**aroB (3-dehydroquinate synthase) in Staphylococcus aureus**

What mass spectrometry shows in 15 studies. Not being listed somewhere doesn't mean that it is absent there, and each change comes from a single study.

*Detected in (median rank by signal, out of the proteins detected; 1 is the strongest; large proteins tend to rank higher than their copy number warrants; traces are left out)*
- cultured cells	rank 810 of 1400 (15 studies, middle half 500 to 910)

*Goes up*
- growth on bovine serum vs growth on BHI — Staphylococcus aureus JE2 (MRSA) cultures grown on agar — 2.1× (n=5)

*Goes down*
- ciprofloxacin-resistant vs ciprofloxacin-sensitive strain, both in TSB medium — ciprofloxacin-resistant Staphylococcus aureus (strain NCTC 8325 background) vs ciprofloxacin-sensitive Staphylococcus aureus (strain NCTC 8325 background) — 1.6× (n=3)
- 3.13 µM I16 vs DMSO, stationary phase — Staphylococcus aureus NCTC 8325 cultures in stationary growth phase — 1.5× (n=3)
- growth in milk vs growth on bovine serum — Staphylococcus aureus JE2 (MRSA) cultures grown on agar — 2× (n=5)